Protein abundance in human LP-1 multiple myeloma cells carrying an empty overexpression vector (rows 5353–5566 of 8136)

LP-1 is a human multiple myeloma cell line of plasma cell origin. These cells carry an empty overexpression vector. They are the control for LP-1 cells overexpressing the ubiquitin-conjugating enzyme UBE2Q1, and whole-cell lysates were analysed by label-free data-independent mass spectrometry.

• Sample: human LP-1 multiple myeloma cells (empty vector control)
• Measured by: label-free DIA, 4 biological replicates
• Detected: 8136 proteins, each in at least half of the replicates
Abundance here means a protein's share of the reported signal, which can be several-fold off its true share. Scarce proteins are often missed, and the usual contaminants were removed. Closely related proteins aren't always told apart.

• Vesicle transport through interaction with t-SNAREs homolog 1B (VTI1B) [Q9UEU0]; 12 ppm
• Prolyl 3-hydroxylase 3 (P3H3) [Q8IVL6]; 12 ppm
• Anaphase-promoting complex subunit 5 (ANAPC5) [Q9UJX4]; 12 ppm
• Lymphoid enhancer-binding factor 1 (LEF1) [Q9UJU2]; 12 ppm
• D-aspartate oxidase (DDO) [Q99489]; 12 ppm
• Protein kinase C iota type (PRKCI) [P41743]; 12 ppm
• Protein SCO2 homolog, mitochondrial (SCO2) [O43819]; 12 ppm
• RNA binding protein fox-1 homolog 2 (RBFOX2) [O43251]; 12 ppm
• Aldo-keto reductase family 1 member C3 (AKR1C3) [P42330]; 12 ppm
• Cdc42 effector protein 4 (CDC42EP4) [Q9H3Q1]; 12 ppm
• N-acylethanolamine-hydrolyzing acid amidase (NAAA) [Q02083]; 12 ppm
• Zinc finger and BTB domain-containing protein 1 (ZBTB1) [Q9Y2K1]; 12 ppm
• Prenylated Rab acceptor protein 1 (RABAC1) [Q9UI14]; 12 ppm
• Guanosine-3',5'-bis(diphosphate) 3'-pyrophosphohydrolase MESH1 (HDDC3) [Q8N4P3]; 12 ppm
• NFX1-type zinc finger-containing protein 1 (ZNFX1) [Q9P2E3]; 12 ppm
• Dolichyl pyrophosphate Man9GlcNAc2 alpha-1,3-glucosyltransferase (ALG6) [Q9Y672]; 12 ppm
• Phospholipid-transporting ATPase ID (ATP8B2) [P98198]; 12 ppm
• Acetyl-coenzyme A transporter 1 (SLC33A1) [O00400]; 12 ppm
• Protein KHNYN (KHNYN) [O15037]; 12 ppm
• Rho guanine nucleotide exchange factor 10-like protein (ARHGEF10L) [Q9HCE6]; 12 ppm
• Dynein axonemal heavy chain 12 (DNAH12) [Q6ZR08]; 12 ppm
• Nicotinamide/nicotinic acid mononucleotide adenylyltransferase 1 (NMNAT1) [Q9HAN9]; 12 ppm
• WD repeat-containing protein 37 (WDR37) [Q9Y2I8]; 12 ppm
• Disks large-associated protein 4 (DLGAP4) [Q9Y2H0]; 12 ppm
• Divergent protein kinase domain 2A (DIPK2A) [Q8NDZ4]; 11 ppm
• General transcription and DNA repair factor IIH helicase/translocase subunit XPB (ERCC3) [P19447]; 11 ppm
• Short coiled-coil protein (SCOC) [Q9UIL1]; 11 ppm
• CAAX prenyl protease 2 (RCE1) [Q9Y256]; 11 ppm
• Peroxisomal targeting signal 1 receptor (PEX5) [P50542]; 11 ppm
• Thioredoxin-interacting protein (TXNIP) [Q9H3M7]; 11 ppm
• Protein odr-4 homolog (ODR4) [Q5SWX8]; 11 ppm
• Protein FAM168A (FAM168A) [Q92567]; 11 ppm
• E3 ubiquitin-protein ligase HERC2 (HERC2) [O95714]; 11 ppm
• Dihydroxyacetone phosphate acyltransferase (GNPAT) [O15228]; 11 ppm
• N-acetylgalactosaminyltransferase 7 (GALNT7) [Q86SF2]; 11 ppm
• Microspherule protein 1 (MCRS1) [Q96EZ8]; 11 ppm
• TGF-beta-activated kinase 1 and MAP3K7-binding protein 2 (TAB2) [Q9NYJ8]; 11 ppm
• Mitogen-activated protein kinase kinase kinase 7 (MAP3K7) [O43318]; 11 ppm
• 5'-nucleotidase domain-containing protein 3 (NT5DC3) [Q86UY8]; 11 ppm
• tRNA-specific adenosine deaminase 2 (ADAT2) [Q7Z6V5]; 11 ppm
• Epidermal growth factor receptor kinase substrate 8-like protein 2 (EPS8L2) [Q9H6S3]; 11 ppm
• Spindlin interactor and repressor of chromatin-binding protein (SPINDOC) [Q9BUA3]; 11 ppm
• Ubiquitin-like protein 7 (UBL7) [Q96S82]; 11 ppm
• Interferon-related developmental regulator 2 (IFRD2) [Q12894]; 11 ppm
• Solute carrier family 12 member 9 (SLC12A9) [Q9BXP2]; 11 ppm
• E3 ubiquitin-protein ligase RNF185 (RNF185) [Q96GF1]; 11 ppm
• RalA-binding protein 1 (RALBP1) [Q15311]; 11 ppm
• RecQ-mediated genome instability protein 2 (RMI2) [Q96E14]; 11 ppm
• FK506-binding protein-like (FKBPL) [Q9UIM3]; 11 ppm
• Axin interactor, dorsalization-associated protein (AIDA) [Q96BJ3]; 11 ppm
• NAD kinase (NADK) [O95544]; 11 ppm
• Glutathione S-transferase Mu 3 (GSTM3) [P21266]; 11 ppm
• LIM domain transcription factor LMO4 (LMO4) [P61968]; 11 ppm
• E3 ubiquitin-protein ligase TRIM38 (TRIM38) [O00635]; 11 ppm
• Diacylglycerol kinase eta (DGKH) [Q86XP1]; 11 ppm
• Zinc finger and BTB domain-containing protein 7B (ZBTB7B) [O15156]; 11 ppm
• GTPase KRas (KRAS) [P01116]; 11 ppm
• SIN3-HDAC complex-associated factor (SINHCAF) [Q9NP50]; 11 ppm
• Trafficking protein particle complex subunit 9 (TRAPPC9) [Q96Q05]; 11 ppm
• Neurobeachin-like protein 1 (NBEAL1) [Q6ZS30]; 11 ppm
• Serine/threonine-protein kinase PAK 4 (PAK4) [O96013]; 11 ppm
• Archaemetzincin-2 (AMZ2) [Q86W34]; 11 ppm
• Cyclin-L1 (CCNL1) [Q9UK58]; 11 ppm
• Rho-associated protein kinase 2 (ROCK2) [O75116]; 11 ppm
• Cyclic AMP-dependent transcription factor ATF-7 (ATF7) [P17544]; 11 ppm
• Annexin A3 (ANXA3) [P12429]; 11 ppm
• Neurofibromin (NF1) [P21359]; 11 ppm
• Integrator complex subunit 15 (INTS15) [Q96N11]; 11 ppm
• E3 ubiquitin-protein ligase RNF25 (RNF25) [Q96BH1]; 11 ppm
• V-type proton ATPase subunit S1 (ATP6AP1) [Q15904]; 11 ppm
• IgGFc-binding protein (FCGBP) [Q9Y6R7]; 11 ppm
• Transcription factor E2F4 (E2F4) [Q16254]; 11 ppm
• Twisted gastrulation protein homolog 1 (TWSG1) [Q9GZX9]; 11 ppm
• Serine/threonine-protein kinase pim-2 (PIM2) [Q9P1W9]; 11 ppm
• Dedicator of cytokinesis protein 11 (DOCK11) [Q5JSL3]; 11 ppm
• Alpha-(1,6)-fucosyltransferase (FUT8) [Q9BYC5]; 11 ppm
• Arf-GAP with coiled-coil, ANK repeat and PH domain-containing protein 3 (ACAP3) [Q96P50]; 11 ppm
• Protein phosphatase EYA3 (EYA3) [Q99504]; 11 ppm
• Zinc finger protein 654 (ZNF654) [Q8IZM8]; 11 ppm
• Lysocardiolipin acyltransferase 1 (LCLAT1) [Q6UWP7]; 11 ppm
• PRKR-interacting protein 1 (PRKRIP1) [Q9H875]; 11 ppm
• Centrosomal protein of 128 kDa (CEP128) [Q6ZU80]; 11 ppm
• Adenine DNA glycosylase (MUTYH) [Q9UIF7]; 11 ppm
• Ran guanine nucleotide release factor (RANGRF) [Q9HD47]; 11 ppm
• E3 ubiquitin-protein ligase RNF34 (RNF34) [Q969K3]; 11 ppm
• Ras-related protein Rab-39B (RAB39B) [Q96DA2]; 11 ppm
• G protein-regulated inducer of neurite outgrowth 3 (GPRIN3) [Q6ZVF9]; 11 ppm
• SEC14-like protein 1 (SEC14L1) [Q92503]; 11 ppm
• Forkhead box protein J3 (FOXJ3) [Q9UPW0]; 11 ppm
• ELL-associated factor 1 (EAF1) [Q96JC9]; 11 ppm
• Pseudouridylate synthase PUS7L (PUS7L) [Q9H0K6]; 11 ppm
• Diacylglycerol kinase epsilon (DGKE) [P52429]; 11 ppm
• Acyl-coenzyme A thioesterase MBLAC2 (MBLAC2) [Q68D91]; 11 ppm
• Fatty acyl-CoA reductase 1 (FAR1) [Q8WVX9]; 11 ppm
• Transport and Golgi organization protein 6 homolog (TANGO6) [Q9C0B7]; 11 ppm
• Myelin-associated neurite-outgrowth inhibitor (FAM168B) [A1KXE4]; 11 ppm
• Citramalyl-CoA lyase, mitochondrial (CLYBL) [Q8N0X4]; 11 ppm
• Syntaxin-18 (STX18) [Q9P2W9]; 11 ppm
• Transmembrane protein 87A (TMEM87A) [Q8NBN3]; 11 ppm
• Nuclear receptor subfamily 2 group C member 2 (NR2C2) [P49116]; 11 ppm
• Phosphatidylinositol 5-phosphate 4-kinase type-2 beta (PIP4K2B) [P78356]; 11 ppm
• Bifunctional epoxide hydrolase 2 (EPHX2) [P34913]; 11 ppm
• Peroxisomal membrane protein 2 (PXMP2) [Q9NR77]; 11 ppm
• Sarcosine dehydrogenase, mitochondrial (SARDH) [Q9UL12]; 11 ppm
• Caprin-2 (CAPRIN2) [Q6IMN6]; 11 ppm
• HMG box transcription factor BBX (BBX) [Q8WY36]; 11 ppm
• Cartilage oligomeric matrix protein (COMP) [P49747]; 11 ppm
• Receptor-type tyrosine-protein phosphatase S (PTPRS) [Q13332]; 11 ppm
• Josephin-1 (JOSD1) [Q15040]; 11 ppm
• Torsin-1B (TOR1B) [O14657]; 11 ppm
• Endonuclease domain-containing 1 protein (ENDOD1) [O94919]; 11 ppm
• Protein NPAT (NPAT) [Q14207]; 11 ppm
• KAT8 regulatory NSL complex subunit 3 (KANSL3) [Q9P2N6]; 11 ppm
• UPF0538 protein C2orf76 (C2orf76) [Q3KRA6]; 11 ppm
• RalBP1-associated Eps domain-containing protein 2 (REPS2) [Q8NFH8]; 11 ppm
• Autophagy-related protein 2 homolog A (ATG2A) [Q2TAZ0]; 11 ppm
• 2-oxoadipate dehydrogenase complex component E1 (DHTKD1) [Q96HY7]; 11 ppm
• Succinate-semialdehyde dehydrogenase, mitochondrial (ALDH5A1) [P51649]; 11 ppm
• Transducin-like enhancer protein 1 (TLE1) [Q04724]; 11 ppm
• Lysine-specific histone demethylase 2 (KDM1B) [Q8NB78]; 11 ppm
• Carnitine O-acetyltransferase (CRAT) [P43155]; 11 ppm
• Ubiquitin carboxyl-terminal hydrolase BAP1 (BAP1) [Q92560]; 11 ppm
• E3 ubiquitin-protein ligase TRIM47 (TRIM47) [Q96LD4]; 11 ppm
• Ral GTPase-activating protein subunit alpha-2 (RALGAPA2) [Q2PPJ7]; 11 ppm
• C-Maf-inducing protein (CMIP) [Q8IY22]; 11 ppm
• Zinc finger MIZ domain-containing protein 1 (ZMIZ1) [Q9ULJ6]; 11 ppm
• AT-rich interactive domain-containing protein 4B (ARID4B) [Q4LE39]; 11 ppm
• RCC1 domain-containing protein 1 (RCCD1) [A6NED2]; 11 ppm
• Sarcolemmal membrane-associated protein (SLMAP) [Q14BN4]; 11 ppm
• Transmembrane emp24 domain-containing protein 3 (TMED3) [Q9Y3Q3]; 11 ppm
• Rab GTPase-activating protein 1 (RABGAP1) [Q9Y3P9]; 11 ppm
• Zinc fingers and homeoboxes protein 1 (ZHX1) [Q9UKY1]; 11 ppm
• Centrosomal protein of 131 kDa (CEP131) [Q9UPN4]; 11 ppm
• Interleukin-1 receptor-associated kinase 1 (IRAK1) [P51617]; 11 ppm
• Calcineurin-binding protein cabin-1 (CABIN1) [Q9Y6J0]; 11 ppm
• Centrobin (CNTROB) [Q8N137]; 11 ppm
• Protein IMPACT (IMPACT) [Q9P2X3]; 11 ppm
• Mitochondrial ribosome-associated GTPase 1 (MTG1) [Q9BT17]; 11 ppm
• Transcription regulator protein BACH1 (BACH1) [O14867]; 11 ppm
• Ras association domain-containing protein 6 (RASSF6) [Q6ZTQ3]; 11 ppm
• Guanine nucleotide-binding protein subunit alpha-11 (GNA11) [P29992]; 11 ppm
• Katanin p80 WD40 repeat-containing subunit B1 (KATNB1) [Q9BVA0]; 11 ppm
• 5'-AMP-activated protein kinase subunit beta-1 (PRKAB1) [Q9Y478]; 11 ppm
• RNA-binding motif protein, X-linked-like-2 (RBMXL2) [O75526]; 11 ppm
• Protein FAM98C (FAM98C) [Q17RN3]; 11 ppm
• KAT8 regulatory NSL complex subunit 2 (KANSL2) [Q9H9L4]; 11 ppm
• Sodium channel modifier 1 (SCNM1) [Q9BWG6]; 11 ppm
• Ribonucleoprotein PTB-binding 2 (RAVER2) [Q9HCJ3]; 11 ppm
• Transmembrane protein 106B (TMEM106B) [Q9NUM4]; 11 ppm
• Transcription factor Sp1 (SP1) [P08047]; 11 ppm
• UBAP1-MVB12-associated (UMA)-domain containing protein 1 (UMAD1) [C9J7I0]; 11 ppm
• Glycosylated lysosomal membrane protein (GLMP) [Q8WWB7]; 11 ppm
• Amyloid beta precursor like protein 2 (APLP2) [Q06481]; 11 ppm
• ATP-binding cassette sub-family B member 10, mitochondrial (ABCB10) [Q9NRK6]; 11 ppm
• SS18-like protein 2 (SS18L2) [Q9UHA2]; 11 ppm
• [F-actin]-monooxygenase MICAL3 (MICAL3) [Q7RTP6]; 11 ppm
• Exocyst complex component 8 (EXOC8) [Q8IYI6]; 11 ppm
• Gem-associated protein 8 (GEMIN8) [Q9NWZ8]; 11 ppm
• Nucleoside diphosphate kinase homolog 7 (NME7) [Q9Y5B8]; 11 ppm
• Inhibitor of Bruton tyrosine kinase (IBTK) [Q9P2D0]; 11 ppm
• Centromere protein Q (CENPQ) [Q7L2Z9]; 11 ppm
• Kynureninase (KYNU) [Q16719]; 11 ppm
• Exocyst complex component 1 (EXOC1) [Q9NV70]; 11 ppm
• Oxysterol-binding protein-related protein 1 (OSBPL1A) [Q9BXW6]; 11 ppm
• Kinesin-like protein KIF21B (KIF21B) [O75037]; 11 ppm
• Rab proteins geranylgeranyltransferase component A 2 (CHML) [P26374]; 11 ppm
• Exocyst complex component 5 (EXOC5) [O00471]; 11 ppm
• Ribosome assembly protein METTL17, mitochondrial (METTL17) [Q9H7H0]; 11 ppm
• RNA-binding E3 ubiquitin-protein ligase MEX3C (MEX3C) [Q5U5Q3]; 11 ppm
• Hypoxia-inducible factor 1-alpha inhibitor (HIF1AN) [Q9NWT6]; 11 ppm
• Ganglioside-induced differentiation-associated protein 2 (GDAP2) [Q9NXN4]; 11 ppm
• Cytokine-like protein 1 (CYTL1) [Q9NRR1]; 11 ppm
• Mitofusin-1 (MFN1) [Q8IWA4]; 11 ppm
• Transcription factor MafG (MAFG) [O15525]; 11 ppm
• Glutathione S-transferase Mu 1 (GSTM1) [P09488]; 11 ppm
• Golgi SNAP receptor complex member 2 (GOSR2) [O14653]; 11 ppm
• Transcriptional adapter 1 (TADA1) [Q96BN2]; 11 ppm
• Sorting nexin-8 (SNX8) [Q9Y5X2]; 11 ppm
• Palmitoyltransferase ZDHHC13 (ZDHHC13) [Q8IUH4]; 11 ppm
• Methylsterol monooxygenase 1 (MSMO1) [Q15800]; 11 ppm
• Zinc finger protein 768 (ZNF768) [Q9H5H4]; 11 ppm
• BRD4-interacting chromatin-remodeling complex-associated protein (BICRA) [Q9NZM4]; 11 ppm
• UAP56-interacting factor (FYTTD1) [Q96QD9]; 11 ppm
• Pterin-4-alpha-carbinolamine dehydratase 2 (PCBD2) [Q9H0N5]; 11 ppm
• FAD-linked sulfhydryl oxidase ALR (GFER) [P55789]; 11 ppm
• Histone-lysine N-methyltransferase, H3 lysine-36 specific (NSD1) [Q96L73]; 11 ppm
• Cytoplasmic polyadenylation element-binding protein 4 (CPEB4) [Q17RY0]; 11 ppm
• DNA topoisomerase 3-alpha (TOP3A) [Q13472]; 11 ppm
• RE1-silencing transcription factor (REST) [Q13127]; 11 ppm
• E3 ubiquitin-protein ligase makorin-1 (MKRN1) [Q9UHC7]; 11 ppm
• Probable ATP-dependent RNA helicase DHX34 (DHX34) [Q14147]; 11 ppm
• CREB-binding protein (CREBBP) [Q92793]; 11 ppm
• MAP3K12-binding inhibitory protein 1 (MBIP) [Q9NS73]; 11 ppm
• RAD50-interacting protein 1 (RINT1) [Q6NUQ1]; 11 ppm
• Ras-related protein Rab-23 (RAB23) [Q9ULC3]; 11 ppm
• Deoxyhypusine hydroxylase (DOHH) [Q9BU89]; 11 ppm
• Cytochrome c oxidase assembly protein COX11, mitochondrial (COX11) [Q9Y6N1]; 11 ppm
• Transcription factor AP-4 (TFAP4) [Q01664]; 10 ppm
• Thrombospondin-1 (THBS1) [P07996]; 10 ppm
• POU domain, class 2, transcription factor 3 (POU2F3) [Q9UKI9]; 10 ppm
• Zinc finger protein 595 (ZNF595) [Q8IYB9]; 10 ppm
• Protein GPR107 (GPR107) [Q5VW38]; 10 ppm
• SKA complex subunit 1 (SKA1) [Q96BD8]; 10 ppm
• Zinc finger protein 593 (ZNF593) [O00488]; 10 ppm
• Formin-like protein 2 (FMNL2) [Q96PY5]; 10 ppm
• Serine incorporator 3 (SERINC3) [Q13530]; 10 ppm
• Ras-related protein Rab-43 (RAB43) [Q86YS6]; 10 ppm
• T-cell leukemia/lymphoma protein 1A (TCL1A) [P56279]; 10 ppm
• GSK3B-interacting protein (GSKIP) [Q9P0R6]; 10 ppm
• Exocyst complex component 6 (EXOC6) [Q8TAG9]; 10 ppm
• Protein diaphanous homolog 3 (DIAPH3) [Q9NSV4]; 10 ppm
• Spindlin-4 (SPIN4) [Q56A73]; 10 ppm
• Torsin-3A (TOR3A) [Q9H497]; 10 ppm
• Protein CLEC16A (CLEC16A) [Q2KHT3]; 10 ppm